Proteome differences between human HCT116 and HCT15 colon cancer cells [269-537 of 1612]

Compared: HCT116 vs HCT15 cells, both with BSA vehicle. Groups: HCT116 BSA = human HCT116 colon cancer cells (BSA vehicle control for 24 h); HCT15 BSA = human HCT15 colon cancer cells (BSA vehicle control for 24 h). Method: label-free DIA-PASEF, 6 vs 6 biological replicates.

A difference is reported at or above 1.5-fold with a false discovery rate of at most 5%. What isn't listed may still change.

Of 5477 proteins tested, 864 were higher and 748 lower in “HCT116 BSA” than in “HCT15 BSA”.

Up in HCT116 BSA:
Gene	Protein	Fold change	Consistent replicates
CDH3	Cadherin-3	3.3-fold	6/6
OSBPL3	Oxysterol-binding protein-related protein 3	3.3-fold	6/6
ACOT13	Acyl-coenzyme A thioesterase 13	3.2-fold	6/6
NPC1	NPC intracellular cholesterol transporter 1	3.2-fold	6/6
PIR	Pirin	3.2-fold	6/6
ABHD10	Palmitoyl-protein thioesterase ABHD10, mitochondrial	3.1-fold	6/6
MYOF	Myoferlin	3.1-fold	6/6
AP1S3	AP-1 complex subunit sigma-3	3.1-fold	6/6
DCXR	L-xylulose reductase	3.1-fold	6/6
TFB1M	Dimethyladenosine transferase 1, mitochondrial	3.1-fold	6/6
RPS27L	Ribosomal protein eS27-like	3.1-fold	6/6
IRF2BPL	Probable E3 ubiquitin-protein ligase IRF2BPL	3.1-fold	6/6
WDR46	WD repeat-containing protein 46	3.1-fold	6/6
STOM	Stomatin	3.1-fold	3/3
SLC37A4	Glucose-6-phosphate exchanger SLC37A4	3.1-fold	6/6
SMURF2	E3 ubiquitin-protein ligase SMURF2	3.1-fold	6/6
MAP4K2	Mitogen-activated protein kinase kinase kinase kinase 2	3-fold	6/6
DHODH	Dihydroorotate dehydrogenase (quinone), mitochondrial	3-fold	6/6
MVP	Major vault protein	3-fold	6/6
SLC39A11	Zinc transporter ZIP11	3-fold	3/3
S100A13	Protein S100-A13	2.9-fold	6/6
USP32	Ubiquitin carboxyl-terminal hydrolase 32	2.9-fold	6/6
L3MBTL3	Lethal(3)malignant brain tumor-like protein 3	2.9-fold	6/6
HFE	Hereditary hemochromatosis protein	2.9-fold	6/6
CTU1	Cytoplasmic tRNA 2-thiolation protein 1	2.9-fold	6/6
DDB2	DNA damage-binding protein 2	2.9-fold	3/3
VANGL1	Vang-like protein 1	2.9-fold	6/6
SPATS2	Spermatogenesis-associated serine-rich protein 2	2.9-fold	6/6
NT5DC3	5'-nucleotidase domain-containing protein 3	2.9-fold	6/6
GCLC	Glutamate--cysteine ligase catalytic subunit	2.9-fold	6/6
CADM4	Cell adhesion molecule 4	2.9-fold	6/6
PYGB	Glycogen phosphorylase, brain form	2.8-fold	6/6
PTPRF	Receptor-type tyrosine-protein phosphatase F	2.8-fold	6/6
PRAF2	PRA1 family protein 2	2.8-fold	6/6
NSUN5	28S rRNA (cytosine-C(5))-methyltransferase	2.8-fold	6/6
DHX40	Probable ATP-dependent RNA helicase DHX40	2.8-fold	6/6
GPX1	Glutathione peroxidase 1	2.8-fold	6/6
TERF2	Telomeric repeat-binding factor 2	2.8-fold	6/6
PDLIM7	PDZ and LIM domain protein 7	2.8-fold	6/6
VAV2	Guanine nucleotide exchange factor VAV2	2.8-fold	6/6
RAP2B	Ras-related protein Rap-2b	2.8-fold	6/6
SELENOO	Protein adenylyltransferase SelO, mitochondrial	2.8-fold	6/6
CTU2	Cytoplasmic tRNA 2-thiolation protein 2	2.8-fold	6/6
AHCY	Adenosylhomocysteinase	2.7-fold	6/6
C11orf68	UPF0696 protein C11orf68	2.7-fold	6/6
PLAU	Urokinase-type plasminogen activator	2.7-fold	6/6
SLC38A2	Sodium-coupled neutral amino acid symporter 2	2.7-fold	6/6
DNMBP	Dynamin-binding protein	2.7-fold	6/6
PPP1R18	Phostensin	2.7-fold	6/6
MAP2K3	Dual specificity mitogen-activated protein kinase kinase 3	2.7-fold	6/6
ANXA6	Annexin A6	2.7-fold	6/6
DSTN	Destrin	2.7-fold	6/6
SPATS2L	SPATS2-like protein	2.7-fold	6/6
HSPA12A	Heat shock 70 kDa protein 12A	2.7-fold	6/6
CUTC	Copper homeostasis protein cutC homolog	2.7-fold	6/6
ARHGAP12	Rho GTPase-activating protein 12	2.7-fold	6/6
UBR1	E3 ubiquitin-protein ligase UBR1	2.7-fold	6/6
ORC3	Origin recognition complex subunit 3	2.6-fold	6/6
EZR	Ezrin	2.6-fold	6/6
EPHX2	Bifunctional epoxide hydrolase 2	2.6-fold	3/3
SORD	Sorbitol dehydrogenase	2.6-fold	6/6
USP3	Ubiquitin carboxyl-terminal hydrolase 3	2.6-fold	6/6
ZDHHC6	Palmitoyltransferase ZDHHC6	2.6-fold	6/6
FASTKD2	FAST kinase domain-containing protein 2, mitochondrial	2.6-fold	6/6
BIN3	Bridging integrator 3	2.6-fold	6/6
SDSL	Serine dehydratase-like	2.6-fold	6/6
TRIM47	E3 ubiquitin-protein ligase TRIM47	2.6-fold	6/6
ITGA5	Integrin alpha-5	2.6-fold	6/6
MVD	Diphosphomevalonate decarboxylase	2.5-fold	6/6
OPLAH	5-oxoprolinase	2.5-fold	6/6
ORC5	Origin recognition complex subunit 5	2.5-fold	6/6
RPTOR	Regulatory-associated protein of mTOR	2.5-fold	6/6
AIP	AH receptor-interacting protein	2.5-fold	6/6
MPZL1	Myelin protein zero-like protein 1	2.5-fold	6/6
ESRP1	Epithelial splicing regulatory protein 1	2.5-fold	6/6
RECQL4	ATP-dependent DNA helicase Q4	2.5-fold	6/6
MALT1	Mucosa-associated lymphoid tissue lymphoma translocation protein 1	2.5-fold	6/6
MTAP	S-methyl-5'-thioadenosine phosphorylase	2.5-fold	6/6
ARRB2	Beta-arrestin-2	2.5-fold	6/6
LMNA	Prelamin-A/C	2.5-fold	6/6
MAP2K7	Dual specificity mitogen-activated protein kinase kinase 7	2.5-fold	6/6
DNAAF5	Dynein axonemal assembly factor 5	2.5-fold	6/6
ESD	S-formylglutathione hydrolase	2.5-fold	6/6
GDA	Guanine deaminase	2.5-fold	6/6
TBC1D8B	TBC1 domain family member 8B	2.5-fold	5/5
PTGES2	Prostaglandin E synthase 2	2.5-fold	6/6
CRLF3	Cytokine receptor-like factor 3	2.5-fold	6/6
SACS	Sacsin	2.5-fold	5/5
PSAP	Prosaposin	2.5-fold	6/6
NUDT12	NAD-capped RNA hydrolase NUDT12	2.5-fold	6/6
DST	Dystonin	2.4-fold	6/6
VTI1A	Vesicle transport through interaction with t-SNAREs homolog 1A	2.4-fold	6/6
GPHN	Gephyrin	2.4-fold	6/6
DVL1P1/DVL1	Putative segment polarity protein dishevelled homolog DVL1P1	2.4-fold	6/6
SULT1A3/SULT1A4	Sulfotransferase 1A3	2.4-fold	2/2
TSC22D1	TSC22 domain family protein 1	2.4-fold	6/6
CA13	Carbonic anhydrase 13	2.4-fold	6/6
MUTYH	Adenine DNA glycosylase	2.4-fold	6/6
NRDC	Nardilysin	2.4-fold	6/6
NHERF2	Na(+)/H(+) exchange regulatory cofactor NHE-RF2	2.4-fold	6/6
NPLOC4	Nuclear protein localization protein 4 homolog	2.4-fold	6/6
PPP1R9B	Neurabin-2	2.4-fold	6/6
KRT19	Keratin, type I cytoskeletal 19	2.3-fold	6/6
GSTT2/GSTT2B	Glutathione S-transferase theta-2	2.3-fold	6/6
RRP36	Ribosomal RNA processing protein 36 homolog	2.3-fold	6/6
NAT10	RNA cytidine acetyltransferase	2.3-fold	6/6
AGL	Glycogen debranching enzyme	2.3-fold	6/6
EPHA2	Ephrin type-A receptor 2	2.3-fold	6/6
DDT	D-dopachrome decarboxylase	2.3-fold	6/6
ITGA3	Integrin alpha-3	2.3-fold	6/6
RPF1	Ribosome production factor 1	2.3-fold	6/6
BLVRB	Flavin reductase (NADPH)	2.3-fold	6/6
ACSF3	Malonate--CoA ligase ACSF3, mitochondrial	2.3-fold	6/6
FZD6	Frizzled-6	2.3-fold	6/6
TBCD	Tubulin-specific chaperone D	2.3-fold	6/6
PLCB3	1-phosphatidylinositol 4,5-bisphosphate phosphodiesterase beta-3	2.3-fold	6/6
UHRF2	E3 ubiquitin-protein ligase UHRF2	2.3-fold	6/6
NSFL1C	NSFL1 cofactor p47	2.3-fold	6/6
GAMT	Guanidinoacetate N-methyltransferase	2.3-fold	6/6
CBX1	Chromobox protein homolog 1	2.3-fold	6/6
WDR12	Ribosome biogenesis protein WDR12	2.3-fold	6/6
NUDT2	Bis(5'-nucleosyl)-tetraphosphatase [asymmetrical]	2.3-fold	6/6
CYB5R4	Cytochrome b5 reductase 4	2.3-fold	6/6
PAPSS2	Bifunctional 3'-phosphoadenosine 5'-phosphosulfate synthase 2	2.3-fold	6/6
ATAD2	ATPase family AAA domain-containing protein 2	2.3-fold	5/6

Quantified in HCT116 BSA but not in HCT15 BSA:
Gene name	Protein name	Replicates detected
SERPINE2	Glia-derived nexin	6/6
B2M	Beta-2-microglobulin	5/6
SEC14L4	SEC14-like protein 4	6/6
RAB3IL1	Guanine nucleotide exchange factor for Rab-3A	5/6
DUSP4	Dual specificity protein phosphatase 4	6/6
RASA3	Ras GTPase-activating protein 3	6/6
PROM1	Prominin-1	6/6
KCTD14	BTB/POZ domain-containing protein KCTD14	6/6
ROR2	Tyrosine-protein kinase transmembrane receptor ROR2	6/6
HEATR5B	HEAT repeat-containing protein 5B	6/6
ZNF385A	Zinc finger protein 385A	5/6
MCC	Colorectal mutant cancer protein	6/6
RAB31	Ras-related protein Rab-31	6/6
GPRC5C	G-protein coupled receptor family C group 5 member C	5/6
CCDC71L	Coiled-coil domain-containing protein 71L	6/6
ZBTB20	Zinc finger and BTB domain-containing protein 20	6/6
L1CAM	Neural cell adhesion molecule L1	6/6
ATP2B4	Plasma membrane calcium-transporting ATPase 4	6/6

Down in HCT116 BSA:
Gene	Name	Fold change	Consistent replicates
DDAH1	N(G),N(G)-dimethylarginine dimethylaminohydrolase 1	2.9-fold	6/6
LGALS8	Galectin-8	2.9-fold	6/6
MCCC2	Methylcrotonoyl-CoA carboxylase beta chain, mitochondrial	2.9-fold	6/6
TRMT11	tRNA (guanine(10)-N(2))-methyltransferase TRMT11	2.9-fold	6/6
C11orf54	Ester hydrolase C11orf54	2.8-fold	6/6
INF2	Inverted formin-2	2.8-fold	6/6
BDH1	D-beta-hydroxybutyrate dehydrogenase, mitochondrial	2.8-fold	6/6
PIGO	GPI ethanolamine phosphate transferase 3, catalytic subunit	2.8-fold	5/5
TARS2	Threonine--tRNA ligase, mitochondrial	2.8-fold	6/6
COASY	Bifunctional coenzyme A synthase	2.8-fold	6/6
MYO1B	Unconventional myosin-Ib	2.8-fold	6/6
STX3	Syntaxin-3	2.8-fold	6/6
ARHGAP5	Rho GTPase-activating protein 5	2.8-fold	6/6
BRD3	Bromodomain-containing protein 3	2.8-fold	6/6
SEC63	Translocation protein SEC63 homolog	2.8-fold	6/6
PARP9	Protein mono-ADP-ribosyltransferase PARP9	2.8-fold	4/4
LSS	Lanosterol synthase	2.8-fold	6/6
EMC4	ER membrane protein complex subunit 4	2.8-fold	6/6
PC	Pyruvate carboxylase, mitochondrial	2.7-fold	6/6
NAPA	Alpha-soluble NSF attachment protein	2.7-fold	6/6
TMX3	Protein disulfide-isomerase TMX3	2.7-fold	6/6
PIK3C2B	Phosphatidylinositol 4-phosphate 3-kinase C2 domain-containing subunit beta	2.7-fold	4/4
RSBN1L	Lysine-specific demethylase RSBN1L	2.7-fold	4/4
PROSER2	Proline and serine-rich protein 2	2.7-fold	6/6
HACL1	2-hydroxyacyl-CoA lyase 1	2.7-fold	6/6
COBLL1	Cordon-bleu protein-like 1	2.7-fold	4/4
TCEAL4	Transcription elongation factor A protein-like 4	2.6-fold	4/4
SLC35A4	SLC35A4 upstream open reading frame protein	2.6-fold	6/6
ACAT2	Acetyl-CoA acetyltransferase, cytosolic	2.6-fold	6/6
F8A1	40-kDa huntingtin-associated protein	2.6-fold	3/3
SPTBN2	Spectrin beta chain, non-erythrocytic 2	2.6-fold	6/6
TGFB1	Transforming growth factor beta-1 proprotein	2.6-fold	4/4
AHNAK	Neuroblast differentiation-associated protein AHNAK	2.6-fold	6/6
UGP2	UTP--glucose-1-phosphate uridylyltransferase	2.6-fold	6/6
CPPED1	Serine/threonine-protein phosphatase CPPED1	2.6-fold	6/6
FBXO4	F-box only protein 4	2.6-fold	5/5
TRIM16	Tripartite motif-containing protein 16	2.5-fold	6/6
TXNDC9	Thioredoxin domain-containing protein 9	2.5-fold	6/6
PLA2G15	Lysosomal phospholipase A and acyltransferase	2.5-fold	3/3
NPEPL1	Probable aminopeptidase NPEPL1	2.5-fold	6/6
CXADR	Coxsackievirus and adenovirus receptor	2.5-fold	6/6
INPP5B	Type II inositol 1,4,5-trisphosphate 5-phosphatase	2.5-fold	6/6
RBM15B	Putative RNA-binding protein 15B	2.5-fold	2/2
MPG	DNA-3-methyladenine glycosylase	2.5-fold	6/6
CYP20A1	Cytochrome P450 20A1	2.5-fold	2/2
APP	Amyloid-beta precursor protein	2.5-fold	6/6
DCAKD	Dephospho-CoA kinase domain-containing protein	2.5-fold	6/6
CEP43	Centrosomal protein 43	2.5-fold	6/6
FASTKD5	FAST kinase domain-containing protein 5, mitochondrial	2.5-fold	6/6
GGPS1	Geranylgeranyl pyrophosphate synthase	2.5-fold	6/6
DENND4C	DENN domain-containing protein 4C	2.5-fold	6/6
SNTB1	Beta-1-syntrophin	2.5-fold	6/6
CEP76	Centrosomal protein of 76 kDa	2.5-fold	6/6
PPL	Periplakin	2.5-fold	6/6
PHAX	Phosphorylated adapter RNA export protein	2.5-fold	6/6
STXBP3	Syntaxin-binding protein 3	2.4-fold	6/6
TRMT10A	tRNA methyltransferase 10 homolog A	2.4-fold	6/6
GALK2	N-acetylgalactosamine kinase	2.4-fold	6/6
DNASE2	Deoxyribonuclease-2-alpha	2.4-fold	4/4
EPM2AIP1	EPM2A-interacting protein 1	2.4-fold	5/5
SPINT1	Kunitz-type protease inhibitor 1	2.4-fold	6/6
ACSL1	Long-chain-fatty-acid--CoA ligase 1	2.4-fold	6/6
MISP	Mitotic interactor and substrate of PLK1	2.4-fold	6/6
STX4	Syntaxin-4	2.4-fold	3/3
CAP2	Adenylyl cyclase-associated protein 2	2.4-fold	6/6
SLC1A3	Excitatory amino acid transporter 1	2.4-fold	3/3
WARS2	Tryptophan--tRNA ligase, mitochondrial	2.4-fold	2/2
CYB5A	Cytochrome b5	2.4-fold	6/6
EIF3J	Eukaryotic translation initiation factor 3 subunit J	2.4-fold	6/6
GALNT7	N-acetylgalactosaminyltransferase 7	2.4-fold	6/6
DHRS11	Dehydrogenase/reductase SDR family member 11	2.4-fold	6/6
GALNT6	Polypeptide N-acetylgalactosaminyltransferase 6	2.4-fold	5/5
FARP1	FERM, ARHGEF and pleckstrin domain-containing protein 1	2.4-fold	6/6
NRM	Nurim	2.4-fold	5/5
USP6NL	USP6 N-terminal-like protein	2.4-fold	6/6
SCARB2	Lysosome membrane protein 2	2.4-fold	6/6
SPG7	Mitochondrial inner membrane m-AAA protease component paraplegin	2.3-fold	6/6
METTL26	Methyltransferase-like 26	2.3-fold	6/6
EIF4G3	Eukaryotic translation initiation factor 4 gamma 3	2.3-fold	6/6
PDIA6	Protein disulfide-isomerase A6	2.3-fold	6/6
MASTL	Serine/threonine-protein kinase greatwall	2.3-fold	5/5
MVK	Mevalonate kinase	2.3-fold	6/6
BIN1	Myc box-dependent-interacting protein 1	2.3-fold	6/6
ELF1	ETS-related transcription factor Elf-1	2.3-fold	6/6
PRKCI	Protein kinase C iota type	2.3-fold	6/6
CASP3	Caspase-3	2.3-fold	6/6
AP1S1	AP-1 complex subunit sigma-1A	2.3-fold	6/6
ARHGAP45	Rho GTPase-activating protein 45	2.3-fold	3/3
PRKAR1B	cAMP-dependent protein kinase type I-beta regulatory subunit	2.3-fold	5/5
TMEM120A	Transmembrane protein 120A	2.3-fold	3/3
ARHGEF5	Rho guanine nucleotide exchange factor 5	2.3-fold	6/6
HK2	Hexokinase-2	2.3-fold	6/6
GPATCH11	G patch domain-containing protein 11	2.3-fold	6/6
ACBD5	Acyl-CoA-binding domain-containing protein 5	2.3-fold	6/6
SLC1A4	Neutral amino acid transporter A	2.3-fold	6/6
USP25	Ubiquitin carboxyl-terminal hydrolase 25	2.3-fold	5/5
SMYD2	N-lysine methyltransferase SMYD2	2.3-fold	6/6
CD46	Membrane cofactor protein	2.3-fold	2/2
RIC8A	Chaperone Ric-8A	2.3-fold	6/6
ANO10	Anoctamin-10	2.3-fold	6/6
TMEM192	Transmembrane protein 192	2.3-fold	6/6
GRB10	Growth factor receptor-bound protein 10	2.2-fold	5/5
AACS	Acetoacetyl-CoA synthetase	2.2-fold	6/6
USP1	Ubiquitin carboxyl-terminal hydrolase 1	2.2-fold	5/5
ECHS1	Enoyl-CoA hydratase, mitochondrial	2.2-fold	6/6
TRMT6	tRNA (adenine(58)-N(1))-methyltransferase non-catalytic subunit TRM6	2.2-fold	6/6
TNS4	Tensin-4	2.2-fold	6/6
PDK1	[Pyruvate dehydrogenase (acetyl-transferring)] kinase isozyme 1, mitochondrial	2.2-fold	5/5
ESYT1	Extended synaptotagmin-1	2.2-fold	6/6
VEZT	Vezatin	2.2-fold	2/2
LMF2	Lipase maturation factor 2	2.2-fold	3/3
SPINT2	Kunitz-type protease inhibitor 2	2.2-fold	6/6
IP6K1	Inositol hexakisphosphate kinase 1	2.2-fold	6/6
FLOT2	Flotillin-2	2.2-fold	6/6
PARD6B	Partitioning defective 6 homolog beta	2.2-fold	6/6
CRELD1	Protein disulfide isomerase CRELD1	2.2-fold	5/5
GMIP	GEM-interacting protein	2.2-fold	2/2
CTDSPL	CTD small phosphatase-like protein	2.2-fold	5/5
SPTAN1	Spectrin alpha chain, non-erythrocytic 1	2.2-fold	6/6
CLASP2	CLIP-associating protein 2	2.2-fold	6/6
ZNF217	Zinc finger protein 217	2.2-fold	5/5
DHRS7B	Dehydrogenase/reductase SDR family member 7B	2.2-fold	6/6
BCAT2	Branched-chain-amino-acid aminotransferase, mitochondrial	2.2-fold	6/6
CHDH	Choline dehydrogenase, mitochondrial	2.2-fold	6/6
ALG9	Alpha-1,2-mannosyltransferase ALG9	2.2-fold	6/6
RNASEH2B	Ribonuclease H2 subunit B	2.2-fold	6/6